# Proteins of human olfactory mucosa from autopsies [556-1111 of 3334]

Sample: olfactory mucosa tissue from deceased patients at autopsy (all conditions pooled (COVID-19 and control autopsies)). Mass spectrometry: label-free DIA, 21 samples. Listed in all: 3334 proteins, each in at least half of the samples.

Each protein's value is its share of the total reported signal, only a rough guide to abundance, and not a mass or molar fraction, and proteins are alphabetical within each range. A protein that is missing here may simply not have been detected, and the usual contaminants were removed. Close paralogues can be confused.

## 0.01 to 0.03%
- AARS1
- ABI3BP
- ACAA2
- ACAT1
- ACOT13
- ACP1
- ACSL1
- ACTBL2
- ADH1C
- ADH7
- AFM
- AHSA1
- AIFM1
- AK1
- AK2
- AKAP12
- AKR1A1
- AKR1B10
- AKR1C3
- AKR7A2
- ALCAM
- ALDH3A2
- ALDH6A1
- ALDH7A1
- ANO6
- ANP32B
- ANPEP
- ANXA11
- ANXA7
- AP2B1
- APEX1
- APMAP
- APOA4
- APRT
- AQP1
- ARCN1
- ARF5
- ARF6
- ARHGAP1
- ARL8B
- ARPC1B
- ARPC3
- ASAH1
- ATL3
- ATP1B3
- ATP2B4
- ATP5PO
- AUH
- B2M
- BASP1
- BCAM
- BDH2
- BLMH
- BLVRA
- BPIFB3
- BSG
- C1QBP
- C1R
- C1S
- C4B
- C4BPA
- C5
- C7
- C8B
- C8G
- CAND1
- CAPG
- CAPZA1
- CAST
- CAT
- CAVIN2
- CAVIN3
- CBR3/CBR1
- CCT2
- CCT3
- CCT5
- CCT6A
- CCT7
- CD163
- CD44
- CD46
- CD81
- CDC37
- CFH
- CFI
- CHID1
- CISD1
- CKAP4
- CLDN11
- CLIC4
- CLTA
- CNP
- COL10A1
- COL15A1
- COL16A1
- COL21A1
- COL28A1
- COL8A2
- COPB2
- COPG1
- COPZ1
- CORO1C
- COX5B
- CPPED1
- CRIP2
- CRYZ
- CS
- CSRP2
- CTNNA1
- CTNNB1
- CTSC
- CTTN
- CYB5R1
- CYBB
- DARS1
- DCXR
- DDAH2
- DDB1
- DDOST
- DDX1
- DECR1
- DEK
- DHX15
- DHX9
- DLD
- DPYS
- DYNLL1/DYNLL2
- ECHS1
- EEF1B2
- EEF1D
- EIF2S1
- EIF3A
- EIF3B
- EIF3D
- EIF3E
- EIF3G
- EIF4A2
- EIF4A3
- EIF6
- ELOC
- EMD
- EML2
- EML4
- EPB41L3
- EPRS1
- ERAP1
- ERLIN2
- ERO1A
- ESD
- ESYT1
- F2
- FABP3
- FBP1
- FCGR1A
- FDPS
- FERMT2
- FKBP1A
- FKBP5
- FLNC
- FLOT1
- FMO3
- FMOD
- FUCA1
- FUNDC2
- G6PD
- GALM
- GATD3
- GBP1
- GET3
- GFAP
- GFUS
- GGT5
- GLG1
- GLOD4
- GMPPB
- GNA14/GNA11
- GNAI3
- GNAO1
- GNAS
- GNG12
- GOT1
- GPX1
- GPX3
- GSTM3
- GSTO1
- H1-10
- H2AZ1/H2AZ2
- HAGH
- HLA-A
- HLA-C
- HLA-DRA
- HMGN1
- HNMT
- HNRNPA0
- HNRNPDL
- HNRNPF
- HNRNPH1/HNRNPH2
- HNRNPM
- HNRNPR
- HNRNPUL2
- HRG
- HSD17B12
- HSD17B4
- IFITM3
- IGHD
- IGLV3-25
- IGLV7-43
- ILF3
- ILK
- IMPA1
- ISG15
- ISYNA1
- ITGA3
- ITGA5
- ITGA6
- ITGB4
- IVD
- KARS1
- KPNB1
- KRAS
- LAMA4
- LAMB1
- LAP3
- LGALS3
- LIMS1
- LMNB1
- LMOD1
- LPP
- LRG1
- LRP1
- LRRC59
- LTA4H
- LTBP1
- LTBP2
- MAGOH/MAGOHB
- MAGT1
- MAOA
- MAOB
- MAP1B
- MAPK1
- MARCKS
- MAT2A
- MCAM
- MECP2
- MFAP4
- MFGE8
- MGST3
- MLEC
- MMP10
- MUC5AC
- MVP
- MYADM
- MYDGF
- MYOF
- NACA
- NAMPT
- NANS
- NAPA
- NCAM1
- NCKAP1
- NDRG2
- NDUFA9
- NIBAN1
- NME3
- NNMT
- NOP2
- NSF
- NUDC
- NUP93
- NUTF2
- OAT
- OGDH
- OLFML3
- PABPC1
- PAFAH1B1
- PAFAH1B2
- PALLD
- PARK7
- PARP1
- PCBP2
- PCYOX1
- PDAP1
- PDHA1
- PDLIM5
- PDLIM7
- PECAM1
- PEPD
- PFKL
- PFN2
- PGM5
- PHB1
- PHGDH
- PLD3
- PLG
- PLS3
- PLTP
- PML
- POR
- PPA2
- PPP1CB
- PPP2CB
- PPP2R1A
- PPP2R2A
- PRDX4
- PRKAR1A
- PRKCSH
- PRKDC
- PRMT1
- PRPF19
- PRPS2/PRPS1
- PSMA1
- PSMA2
- PSMA5
- PSMB3
- PSMB4
- PSMB8
- PTGES3
- PTGR1
- PTMS
- PTPA
- PURA
- QDPR
- RAB2A/RAB2B
- RAB3D
- RAB5B
- RAB6A
- RALY
- RARRES1
- RBBP9
- RBM8A
- RDH11
- RDX
- RECQL
- REEP5
- RNH1
- RNPEP
- RPL14
- RPL18A
- RPL24
- RPL27
- RPL36
- RPL36AL
- RPL38
- RPS12
- RPS15
- RPS17
- RPS24
- RPS28
- RRAS
- RTCB
- RTN4
- RUVBL1
- RUVBL2
- SAMHD1
- SDHA
- SEC11A
- SEC22B
- SEPTIN11
- SERPINA6
- SERPINB9
- SERPIND1
- SERPINF1
- SF3B3
- SFXN3
- SH3BGRL3
- SIPA1
- SKP1
- SLC25A1
- SLC25A11
- SLC25A24
- SLMAP
- SLPI
- SNRPD2
- SNRPD3
- SNRPE
- SOD3
- SORBS1
- SORBS2
- SORBS3
- SPCS3
- SQOR
- SRI
- SRPX
- SRSF7
- SSR1
- SSR4
- STAT1
- STAT3
- STIP1
- STT3A
- SUCLA2
- SYNCRIP
- SYNGR2
- TAPBP
- TCN1
- TCP1
- TECR
- TIMP3
- TMED10
- TMED2
- TMED9
- TMEM205
- TMEM43
- TMX1
- TMX4
- TPPP3
- TRIM28
- TSN
- TTR
- TUBB2A/TUBB2B
- TXNDC5
- TXNL1
- TXNRD1
- UBA1
- UGDH
- UGT2A1
- UQCRC1
- UQCRC2
- UQCRFS1
- VAMP2/VAMP3
- VPS29
- WARS1
- XPNPEP1
- ZYX

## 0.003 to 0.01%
- ACTR1B/ACTR1A
- ADIRF
- AGRN
- AKR1C2
- ALDH1A2
- ALDOB
- AOX1
- AP2A1
- ARL1
- ASPH
- ATIC
- ATP2B1/ATP2B4
- ATP5MK
- BUB3
- C8A
- CAPNS1
- CFHR2/CFHR1
- CHMP1B
- CMAS
- CNN3
- COMT
- CSE1L
- CSNK2A1
- CTSS
- CYBRD1
- DDX19B
- DDX3X/DDX3Y
- DEFA1/DEFA3
- DNAJA2
- DNPEP
- DPP7
- DYNC1I2
- EHD4
- EIF1AX
- EIF2S3
- ENG
- ERP44
- ETFA
- F11R
- F9
- FASN
- FCGBP
- FDXR
- FERMT3
- FH
- FKBP4
- GARS1
- GART
- GPD2
- HACD3
- HDLBP
- HSD17B10
- HSPA4
- IMMT
- IQGAP2
- ITIH3
- KIF5B
- KTN1
- LMF2
- LRPPRC
- LUC7L2
- MAP2K1
- MATR3
- MFAP5
- MT-ND4
- MYH14
- NDUFV1
- NNT
- NOP56
- NPTN
- NQO1
- OLA1
- PCNA
- PCOLCE
- PDCD4
- PDCD6IP
- PDLIM1
- PDXK
- PFKP
- PRPF8
- PSMB5
- PSMC1
- PSMC2
- PSMC4
- PSMC5
- PSMC6
- PSMD1
- PSMD3
- PTGFRN
- RAB18
- RAB25
- RAB35
- RAP2A/RAP2B/RAP2C
- RBMX/RBMXL1
- RCC2
- RER1
- RHOG
- RO60
- RPL19
- RPLP2
- RPS14
- RPS21
- RPS27/RPS27L
- S100A13
- SACM1L
- SBDS
- SCCPDH
- SCGB1A1
- SEC31A
- SH3BGRL
- SNCG
- SNRNP70
- SNX3
- SRPRB
- SRRT
- SRSF6
- STING1
- SULT1A1
- TACSTD2
- TARS1
- TFG
- THY1
- TM9SF2
- TMED7
- TOP1
- TRA2B
- U2AF2
- UBE2N
- UCHL1
- UFL1
- USP14
- USP5